Mus musculus Kelch domain-containing protein 3 (Klhdc3)

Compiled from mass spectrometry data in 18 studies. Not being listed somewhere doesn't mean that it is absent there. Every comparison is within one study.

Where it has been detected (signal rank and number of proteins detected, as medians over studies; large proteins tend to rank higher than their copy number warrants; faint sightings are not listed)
* lens fiber cells: #1600 of 2300 (1 study)
* ML-1 cells: #4100 of 7000 (1 study)
* MutuDC cells: #4100 of 6400 (1 study)
* spermatogonia: #4000 of 5900 (2 studies, 3000 to 5000)
* cerebral cortex: #4800 of 7000 (1 study)
* B16-F10 cells: #4900 of 7400 (1 study)
* liver: #5000 of 7400 (3 studies, 4900 to 5300)
* embryonic fibroblasts: #6200 of 9000 (1 study)

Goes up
* CD3/CD28 stimulation for 48 h vs not stimulated, Foxk1 knockout — CD8+ T cells from wild-type mice — 1.7-fold (n=4)
* 24 h of epiblast-like cell induction vs untreated — mouse embryonic stem cells (E14TG2a) differentiated towards epiblast-like cells — 2.1-fold (n=4)
* 48 h of epiblast-like cell induction vs untreated — mouse embryonic stem cells (E14TG2a) differentiated towards epiblast-like cells — 2.4-fold (n=4)
* 72 h of epiblast-like cell induction vs untreated — mouse embryonic stem cells (E14TG2a) differentiated towards epiblast-like cells — 1.7-fold (n=4)
* 48 h vs 0 h — mouse embryonic stem cell-derived gastruloids — quantified only in 48 h (n=3)
* 72 h vs 0 h — mouse embryonic stem cell-derived gastruloids — quantified only in 72 h (n=3)
* postnatal day 15 vs day 10 — oocytes isolated from mouse ovaries — 4.8-fold (n=6)

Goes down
* rapamycin vs no rapamycin, both with anti-IgM + anti-CD40 + IL-4 — primary B cells from mouse lymph nodes, activated in culture — 5.1-fold (n=3)
* Rbm20 knockout vs wild type — NP-40 soluble fraction of left ventricles of 14-17 week old mice — 1.7-fold (n=4)
* late 2-cell embryo vs late 1-cell embryo — mouse oocytes and preimplantation embryos — quantified only in late 1-cell (n=3)
* hepatocyte Tsc1 knockout with RagA GTP vs wild type — livers of adult female mice after 24 h fasting — 1.6-fold (n=4)